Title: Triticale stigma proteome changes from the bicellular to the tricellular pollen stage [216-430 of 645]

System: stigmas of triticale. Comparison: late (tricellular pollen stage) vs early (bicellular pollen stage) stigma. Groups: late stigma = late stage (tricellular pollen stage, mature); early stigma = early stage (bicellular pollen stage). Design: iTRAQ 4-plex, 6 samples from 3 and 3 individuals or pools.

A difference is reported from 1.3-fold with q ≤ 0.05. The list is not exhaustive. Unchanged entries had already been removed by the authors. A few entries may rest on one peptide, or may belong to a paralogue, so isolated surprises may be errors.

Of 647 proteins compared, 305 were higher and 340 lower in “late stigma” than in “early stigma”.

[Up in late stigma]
• TRIUR3_08961, Two-component system protein A from Triticum urartu; 2.1×, 6/6 agree
• P82901, Non-specific lipid-transfer protein 2P from Triticum aestivum; 2.1×, 6/6 agree
• TRIUR3_11299, Uncharacterized protein from Triticum urartu; 2×, 6/6 agree
• TRAES_3BF067800180CFD_c1, Chromosome 3B, genomic scaffold, cultivar Chinese Spring from Triticum aestivum; 2×, 6/6 agree
• TRIUR3_07625, Potassium transporter 1 from Triticum urartu; 2×, 6/6 agree
• W5B1U3, Beta-amylase from Triticum aestivum; 2×, 6/6 agree
• F775_11741, L-ascorbate oxidase from Aegilops tauschii; 2×, 6/6 agree
• LOC123402279, Predicted protein from Hordeum vulgare; 2×, 6/6 agree
• TRIUR3_06320, Peroxidase 66 from Triticum urartu; 2×, 6/6 agree
• B5LEC3, Thioredoxin h from Triticum aestivum; 2×, 6/6 agree
• TRIUR3_09432, Beta-galactosidase 4 from Triticum urartu; 2×, 6/6 agree
• TRAES_3BF136200010CFD_c1, Chromosome 3B, genomic scaffold, cultivar Chinese Spring from Triticum aestivum; 2×, 6/6 agree
• TRIUR3_26829, Sucrose synthase 2 from Triticum urartu; 2×, 6/6 agree
• LOC123410608, Pyruvate dehydrogenase E1 component subunit alpha from Hordeum vulgare; 2×, 6/6 agree
• TRIUR3_02574, Uncharacterized protein from Triticum urartu; 2×, 6/6 agree
• A0A077KS83, Aquaporin from Triticum aestivum; 2×, 6/6 agree
• W5BMG0, Phosphoinositide phospholipase C from Triticum aestivum; 2×, 6/6 agree
• TRIUR3_25843, Putative calcium-binding protein CML16 from Triticum urartu; 2×, 6/6 agree
• W5BB41, Uncharacterized protein from Triticum aestivum; 2×, 6/6 agree
• F775_21852, AIR12 DOMON domain-containing protein from Aegilops tauschii; 2×, 6/6 agree
• HIPP1, Heavy metal-associated isoprenylated protein 1 from Triticum aestivum; 2×, 6/6 agree
• F2CV89, Predicted protein from Hordeum vulgare; 2×, 6/6 agree
• W5IC49, Uncharacterized protein from Triticum aestivum; 2×, 6/6 agree
• W5AWP1, Uncharacterized protein from Triticum aestivum; 1.9×, 6/6 agree
• W5B4W4, Uncharacterized protein from Triticum aestivum; 1.9×, 6/6 agree
• W5E9K6, Uncharacterized protein from Triticum aestivum; 1.9×, 6/6 agree
• F775_09713, Endoglucanase 11 from Aegilops tauschii; 1.9×, 6/6 agree
• LOC123437081, ADP-ribosylation factor from Hordeum vulgare; 1.9×, 6/6 agree
• F775_08520, Putative cinnamyl alcohol dehydrogenase 5 from Aegilops tauschii; 1.9×, 6/6 agree
• W5CJL1, Uncharacterized protein from Triticum aestivum; 1.9×, 6/6 agree
• W5A5X6, Uncharacterized protein from Triticum aestivum; 1.9×, 6/6 agree
• LOC123407604, Predicted protein from Hordeum vulgare; 1.9×, 6/6 agree
• CAX, Ca2+/H+-exchanging protein from Hordeum vulgare; 1.9×, 6/6 agree
• PR-1.1, Pathogenesis-related protein 1-3 from Triticum aestivum; 1.9×, 6/6 agree
• ltp9.4, Non-specific lipid-transfer protein from Triticum aestivum; 1.9×, 6/6 agree
• W5GEI6, Catalase from Triticum aestivum; 1.9×, 6/6 agree
• M0UG55, Uncharacterized protein from Hordeum vulgare; 1.9×, 6/6 agree
• M0WSW2, Uncharacterized protein from Hordeum vulgare; 1.9×, 6/6 agree
• T1MAE3, Uncharacterized protein from Triticum urartu; 1.9×, 6/6 agree
• W5AKM4, Uncharacterized protein from Triticum aestivum; 1.9×, 6/6 agree
• LOC123401718, dihydropyrimidine dehydrogenase (NADP(+)) from Hordeum vulgare; 1.9×, 6/6 agree
• W5AYW9, Uncharacterized protein from Triticum aestivum; 1.9×, 6/6 agree
• F775_06003, Citrate synthase from Aegilops tauschii; 1.9×, 6/6 agree
• Chi-A1, Chalcone-flavonone isomerase family protein from Triticum aestivum; 1.9×, 6/6 agree
• TRIUR3_22249, Inhibitor I9 domain-containing protein from Triticum urartu; 1.9×, 6/6 agree
• W5CFS9, Uncharacterized protein from Triticum aestivum; 1.9×, 6/6 agree
• TRAES_3BF021900060CFD_c1, Chromosome 3B, genomic scaffold, cultivar Chinese Spring from Triticum aestivum; 1.9×, 6/6 agree
• F775_28329, Uncharacterized protein from Aegilops tauschii; 1.8×, 6/6 agree
• F2DUM0, Predicted protein from Hordeum vulgare; 1.8×, 6/6 agree
• LOC123430266, Predicted protein from Hordeum vulgare; 1.8×, 6/6 agree
• F2CY41, Phenylalanine ammonia-lyase from Hordeum vulgare; 1.8×, 6/6 agree
• T1N8M5, Uncharacterized protein from Triticum urartu; 1.8×, 6/6 agree
• M0W029, Uncharacterized protein from Hordeum vulgare; 1.8×, 6/6 agree
• F2DTE2, Diacylglycerol kinase from Hordeum vulgare; 1.8×, 6/6 agree
• T1MBQ2, Uncharacterized protein from Triticum urartu; 1.8×, 6/6 agree
• TRIUR3_13560, Pleckstrin homology domain-containing family A member 8 from Triticum urartu; 1.8×, 6/6 agree
• F775_31086, Allene oxide cyclase 3, chloroplastic from Aegilops tauschii; 1.8×, 6/6 agree
• F775_32212, Catalase from Aegilops tauschii; 1.8×, 6/6 agree
• LOC123183154, NAD-dependent epimerase/dehydratase domain-containing protein from Triticum aestivum; 1.8×, 6/6 agree
• W5EAL1, Uncharacterized protein from Triticum aestivum; 1.8×, 6/6 agree
• W5B307, Uncharacterized protein from Triticum aestivum; 1.8×, 6/6 agree
• W5GQC6, Terpene cyclase/mutase family member from Triticum aestivum; 1.8×, 6/6 agree
• TRIUR3_21374, Citrate synthase 4, mitochondrial from Triticum urartu; 1.8×, 6/6 agree
• W5HFK6, Uncharacterized protein from Triticum aestivum; 1.8×, 6/6 agree
• W5FJL0, Uncharacterized protein from Triticum aestivum; 1.8×, 6/6 agree
• F775_29284, Peroxidase from Aegilops tauschii; 1.8×, 6/6 agree
• M0X8Y9, Uncharacterized protein from Hordeum vulgare; 1.8×, 6/6 agree
• W5GRC7, Uncharacterized protein from Triticum aestivum; 1.8×, 6/6 agree
• hsp101b-B, Heat shock protein 101 from Triticum turgidum; 1.8×, 6/6 agree
• TRIUR3_30748, UDP-glycosyltransferase 88A1 from Triticum urartu; 1.8×, 6/6 agree
• F2D8G6, Predicted protein from Hordeum vulgare; 1.8×, 6/6 agree
• TRIUR3_03814, Peroxidase 72 from Triticum urartu; 1.7×, 6/6 agree
• F775_09808, Hexokinase from Aegilops tauschii; 1.7×, 6/6 agree
• TRAES_3BF013000040CFD_c1, Chromosome 3B, genomic scaffold, cultivar Chinese Spring from Triticum aestivum; 1.7×, 6/6 agree
• F775_32730, Amino acid transporter transmembrane domain-containing protein from Aegilops tauschii; 1.7×, 6/6 agree
• TRAES_3BF088300030CFD_c1, Non-specific lipid-transfer protein from Triticum aestivum; 1.7×, 6/6 agree
• W5GEJ9, Uncharacterized protein from Triticum aestivum; 1.7×, 6/6 agree
• TRAES_3BF076300020CFD_c1, Chromosome 3B, genomic scaffold, cultivar Chinese Spring from Triticum aestivum; 1.7×, 6/6 agree
• M0WUI0, Uncharacterized protein from Hordeum vulgare; 1.7×, 6/6 agree
• W5FCU0, Uncharacterized protein from Triticum aestivum; 1.7×, 6/6 agree
• W5HRB4, Uncharacterized protein from Triticum aestivum; 1.7×, 6/6 agree
• TRIUR3_08683, Vesicle-associated protein 1-1 from Triticum urartu; 1.7×, 6/6 agree
• F775_09652, Peroxidase from Aegilops tauschii; 1.7×, 6/6 agree
• W5ARC6, Uncharacterized protein from Triticum aestivum; 1.7×, 6/6 agree
• F775_09430, Acyl-CoA-binding protein from Aegilops tauschii; 1.7×, 6/6 agree
• TRAES_3BF049800160CFD_c1, Chromosome 3B, genomic scaffold, cultivar Chinese Spring from Triticum aestivum; 1.7×, 6/6 agree
• W5B940, Uncharacterized protein from Triticum aestivum; 1.7×, 6/6 agree
• TRAES_3BF067800170CFD_c1, Chromosome 3B, genomic scaffold, cultivar Chinese Spring from Triticum aestivum; 1.7×, 6/6 agree
• F2DRL7, 2,4-dienoyl-CoA reductase [(3E)-enoyl-CoA-producing] from Hordeum vulgare; 1.7×, 6/6 agree
• W5F9E2, Uncharacterized protein from Triticum aestivum; 1.7×, 6/6 agree
• W5E3X1, Uncharacterized protein from Triticum aestivum; 1.7×, 6/6 agree
• LOC123097394, Glutathione peroxidase from Triticum aestivum; 1.7×, 6/6 agree
• LOC123428985, Predicted protein from Hordeum vulgare; 1.7×, 6/6 agree
• W5E304, Uncharacterized protein from Triticum aestivum; 1.7×, 6/6 agree
• AQP3, Plasma membrane intrinsic protein from Triticum aestivum; 1.7×, 6/6 agree
• HSP101, 101 kDa heat shock protein from Triticum aestivum; 1.7×, 6/6 agree
• W5DZG7, Uncharacterized protein from Triticum aestivum; 1.7×, 6/6 agree
• TRIUR3_34657, ATP synthase subunit d, mitochondrial from Triticum urartu; 1.7×, 6/6 agree
• TRIUR3_23427, Alanine aminotransferase 2 from Triticum urartu; 1.7×, 6/6 agree
• W5BKD4, Uncharacterized protein from Triticum aestivum; 1.7×, 6/6 agree
• LOC123443829, Predicted protein from Hordeum vulgare; 1.7×, 6/6 agree
• W5H372, Uncharacterized protein from Triticum aestivum; 1.6×, 6/6 agree
• A0A096ULQ1, Uncharacterized protein from Triticum aestivum; 1.6×, 6/6 agree
• TRIUR3_29192, Peroxidase 43 from Triticum urartu; 1.6×, 6/6 agree
• W5B755, Uncharacterized protein from Triticum aestivum; 1.6×, 6/6 agree
• F775_26113, Endoglucanase from Aegilops tauschii; 1.6×, 6/6 agree
• W4ZUF2, Uncharacterized protein from Triticum aestivum; 1.6×, 6/6 agree

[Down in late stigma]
• W5F6U4, Uncharacterized protein from Triticum aestivum; 1.8×, 6/6 agree
• tub8, Beta tubulin 8 from Hordeum vulgare; 1.8×, 6/6 agree
• W5BM67, Uncharacterized protein from Triticum aestivum; 1.8×, 6/6 agree
• W5BQ81, Uncharacterized protein from Triticum aestivum; 1.8×, 6/6 agree
• LOC123447601, Histone H2B from Hordeum vulgare; 1.8×, 6/6 agree
• TRIUR3_22227, DEAD-box ATP-dependent RNA helicase 3, chloroplastic from Triticum urartu; 1.8×, 6/6 agree
• TRIUR3_19981, TPX2 C-terminal domain-containing protein from Triticum urartu; 1.8×, 6/6 agree
• M0X260, Uncharacterized protein from Hordeum vulgare; 1.8×, 6/6 agree
• W5FHP7, Uncharacterized protein from Triticum aestivum; 1.8×, 6/6 agree
• F775_11694, Cell division cycle-like protein from Aegilops tauschii; 1.8×, 6/6 agree
• TRAES_3BF118100070CFD_c1, Chromosome 3B, genomic scaffold, cultivar Chinese Spring from Triticum aestivum; 1.8×, 6/6 agree
• TRIUR3_31914, Glucan endo-1,3-beta-glucosidase 11 from Triticum urartu; 1.7×, 6/6 agree
• W5GM03, Uncharacterized protein from Triticum aestivum; 1.7×, 6/6 agree
• F775_01575, Protein OSB3, chloroplastic/mitochondrial from Aegilops tauschii; 1.7×, 6/6 agree
• TRIUR3_04978, Ribonucleoside-diphosphate reductase large subunit from Triticum urartu; 1.7×, 6/6 agree
• LOC123400180, Predicted protein from Hordeum vulgare; 1.7×, 6/6 agree
• TRIUR3_02385, 60S ribosomal protein L18-2 from Triticum urartu; 1.7×, 6/6 agree
• M0XNT1, S-adenosylmethionine synthase from Hordeum vulgare; 1.7×, 6/6 agree
• F2CRE7, Predicted protein from Hordeum vulgare; 1.7×, 6/6 agree
• W5HUW0, Uncharacterized protein from Triticum aestivum; 1.7×, 6/6 agree
• F775_28793, Signal peptide peptidase-like 2B from Aegilops tauschii; 1.7×, 6/6 agree
• W4ZSN5, Uncharacterized protein from Triticum aestivum; 1.7×, 6/6 agree
• W4ZQ36, DNA-directed RNA polymerase from Triticum aestivum; 1.7×, 6/6 agree
• A0A096UQI3, Uncharacterized protein from Triticum aestivum; 1.7×, 6/6 agree
• W5BZE7, Uncharacterized protein from Triticum aestivum; 1.7×, 6/6 agree
• W5AYQ1, Uncharacterized protein from Triticum aestivum; 1.7×, 6/6 agree
• F775_26257, DNA polymerase III subunit gamma/tau from Aegilops tauschii; 1.7×, 6/6 agree
• W5E8T3, Uncharacterized protein from Triticum aestivum; 1.7×, 6/6 agree
• F775_11680, Acyl-(Acyl-carrier-protein) desaturase, chloroplastic from Aegilops tauschii; 1.7×, 6/6 agree
• TRIUR3_19563, Histone H2B.2 from Triticum urartu; 1.7×, 6/6 agree
• W5GQI7, DNA-directed RNA polymerase from Triticum aestivum; 1.7×, 6/6 agree
• LOC123410037, Predicted protein from Hordeum vulgare; 1.7×, 6/6 agree
• W5FIT5, Uncharacterized protein from Triticum aestivum; 1.7×, 6/6 agree
• F775_02057, DNA-directed RNA polymerase from Aegilops tauschii; 1.7×, 6/6 agree
• W5BIU1, Uncharacterized protein from Triticum aestivum; 1.7×, 6/6 agree
• TRAES_3BF271100010CFD_c1, Chromosome 3B, genomic scaffold, cultivar Chinese Spring from Triticum aestivum; 1.7×, 6/6 agree
• A0A096ULS1, Ribosome biogenesis protein WDR12 homolog from Triticum aestivum; 1.7×, 6/6 agree
• F2E8A0, Predicted protein from Hordeum vulgare; 1.7×, 6/6 agree
• F775_24500, Co-chaperone protein p23 from Aegilops tauschii; 1.7×, 6/6 agree
• TRAES_3BF054800030CFD_c1, Chromosome 3B, genomic scaffold, cultivar Chinese Spring from Triticum aestivum; 1.7×, 6/6 agree
• W5FG60, Uncharacterized protein from Triticum aestivum; 1.7×, 6/6 agree
• W5GXD3, Acetyl-coenzyme A synthetase from Triticum aestivum; 1.7×, 6/6 agree
• LOC123448275, Predicted protein from Hordeum vulgare; 1.7×, 6/6 agree
• TRIUR3_23159, Putative acetyltransferase type B catalytic subunit from Triticum urartu; 1.7×, 6/6 agree
• W5DRL8, Uncharacterized protein from Triticum aestivum; 1.7×, 6/6 agree
• TRIUR3_20874, Glycine-rich RNA-binding protein 2, mitochondrial from Triticum urartu; 1.7×, 6/6 agree
• TRIUR3_00700, Uncharacterized protein from Triticum urartu; 1.7×, 6/6 agree
• W5FKU3, Uncharacterized protein from Triticum aestivum; 1.7×, 6/6 agree
• W5HNP8, 60S ribosomal protein L13 from Triticum aestivum; 1.7×, 6/6 agree
• TRIUR3_17920, E3 ubiquitin-protein ligase TRIM33 from Triticum urartu; 1.7×, 6/6 agree
• TRIUR3_06409, AdoMet-dependent rRNA methyltransferase spb1 from Triticum urartu; 1.7×, 6/6 agree
• hga3, Chromosome 3B, genomic scaffold, cultivar Chinese Spring from Triticum aestivum; 1.7×, 6/6 agree
• F2CUZ2, Predicted protein from Hordeum vulgare; 1.7×, 6/6 agree
• F2D298, Predicted protein from Hordeum vulgare; 1.7×, 6/6 agree
• TRIUR3_18568, BAHD acyltransferase DCR from Triticum urartu; 1.7×, 6/6 agree
• F775_16103, Homeobox-leucine zipper protein ROC8 from Aegilops tauschii; 1.7×, 6/6 agree
• W4ZME6, Uncharacterized protein from Triticum aestivum; 1.7×, 6/6 agree
• F2CQI6, Glycosyltransferase from Hordeum vulgare; 1.7×, 6/6 agree
• TRIUR3_07112, 40S ribosomal protein S9-2 from Triticum urartu; 1.7×, 6/6 agree
• W5F0I2, Uncharacterized protein from Triticum aestivum; 1.7×, 6/6 agree
• W5H7S1, 60S ribosomal protein L13 from Triticum aestivum; 1.7×, 6/6 agree
• A0A096UP15, Uncharacterized protein from Triticum aestivum; 1.7×, 6/6 agree
• W5ANZ2, Uncharacterized protein from Triticum aestivum; 1.7×, 6/6 agree
• W5A0J9, Uncharacterized protein from Triticum aestivum; 1.7×, 6/6 agree
• W5HBF6, Uncharacterized protein from Triticum aestivum; 1.7×, 6/6 agree
• W5BKP6, Uncharacterized protein from Triticum aestivum; 1.7×, 6/6 agree
• F775_26219, DRBM domain-containing protein from Aegilops tauschii; 1.6×, 6/6 agree
• W5GI83, Uncharacterized protein from Triticum aestivum; 1.6×, 6/6 agree
• W5FMY0, Uncharacterized protein from Triticum aestivum; 1.6×, 6/6 agree
• W5EEP6, Uncharacterized protein from Triticum aestivum; 1.6×, 6/6 agree
• F2CV33, Predicted protein from Hordeum vulgare; 1.6×, 6/6 agree
• SERK1, Somatic embryogenesis receptor kinase 1 from Triticum aestivum; 1.6×, 6/6 agree
• F775_29409, DEAD-box ATP-dependent RNA helicase 28 from Aegilops tauschii; 1.6×, 6/6 agree
• W5BHQ3, Uncharacterized protein from Triticum aestivum; 1.6×, 6/6 agree
• TRIUR3_33243, HMG-Y-related protein A from Triticum urartu; 1.6×, 6/6 agree
• TRIUR3_27035, Uncharacterized protein from Triticum urartu; 1.6×, 6/6 agree
• TRIUR3_08086, Cellulose synthase-like protein D2 from Triticum urartu; 1.6×, 6/6 agree
• F775_26682, Putative acetyltransferase from Aegilops tauschii; 1.6×, 6/6 agree
• F2DGH9, Predicted protein from Hordeum vulgare; 1.6×, 6/6 agree
• TRAES_3BF090100110CFD_c1, Chromosome 3B, genomic scaffold, cultivar Chinese Spring from Triticum aestivum; 1.6×, 6/6 agree
• TRIUR3_01046, DUF1764 domain-containing protein from Triticum urartu; 1.6×, 6/6 agree
• W5FNN7, Uncharacterized protein from Triticum aestivum; 1.6×, 6/6 agree
• W5B193, Uncharacterized protein from Triticum aestivum; 1.6×, 6/6 agree
• TaDL, DL related protein from Triticum aestivum; 1.6×, 6/6 agree
• W5G3A8, Uncharacterized protein from Triticum aestivum; 1.6×, 6/6 agree
• W5FDB2, Uncharacterized protein from Triticum aestivum; 1.6×, 6/6 agree
• W4ZTR8, Uncharacterized protein from Triticum aestivum; 1.6×, 6/6 agree
• TRAES_3BF041300040CFD_c1, Chromosome 3B, genomic scaffold, cultivar Chinese Spring from Triticum aestivum; 1.6×, 6/6 agree
• W5B8N8, Uncharacterized protein from Triticum aestivum; 1.6×, 6/6 agree
• LOC123449187, Predicted protein from Hordeum vulgare; 1.6×, 6/6 agree
• TRIAS, Asparagine synthetase from Secale cereale; 1.6×, 6/6 agree
• F2DV12, E3 ubiquitin-protein ligase from Hordeum vulgare; 1.6×, 6/6 agree
• W5G163, Uncharacterized protein from Triticum aestivum; 1.6×, 6/6 agree
• W5E782, 60S ribosomal protein L18 from Triticum aestivum; 1.6×, 6/6 agree
• LOC123409133, Predicted protein from Hordeum vulgare; 1.6×, 6/6 agree
• F775_28932, DEAD-box ATP-dependent RNA helicase 29 from Aegilops tauschii; 1.6×, 6/6 agree
• TRAES_3BF097300050CFD_c1, Chromosome 3B, genomic scaffold, cultivar Chinese Spring from Triticum aestivum; 1.6×, 6/6 agree
• TRIUR3_34197, E3 ubiquitin-protein ligase SINA-like 5 from Triticum urartu; 1.6×, 6/6 agree
• M0V5N2, Uncharacterized protein from Hordeum vulgare; 1.6×, 6/6 agree
• W5FBQ8, Uncharacterized protein from Triticum aestivum; 1.6×, 6/6 agree
• W5H724, Uncharacterized protein from Triticum aestivum; 1.6×, 6/6 agree
• F775_06782, Ribonucleoside-diphosphate reductase from Aegilops tauschii; 1.6×, 5/6 agree
• HMGa, HMG-I/Y protein HMGa from Triticum aestivum; 1.6×, 6/6 agree
• LOC123419182, Predicted protein from Hordeum vulgare; 1.6×, 6/6 agree
• Acc-1, Acetyl-CoA carboxylase from Triticum urartu; 1.6×, 6/6 agree
• F775_02611, Putative DNA gyrase subunit A, chloroplastic/mitochondrial from Aegilops tauschii; 1.6×, 6/6 agree
• TRAES_3BF123400010CFD_c1, Chromosome 3B, genomic scaffold, cultivar Chinese Spring from Triticum aestivum; 1.6×, 6/6 agree
• TRAES_3BF060500360CFD_c1, Chromosome 3B, genomic scaffold, cultivar Chinese Spring from Triticum aestivum; 1.6×, 6/6 agree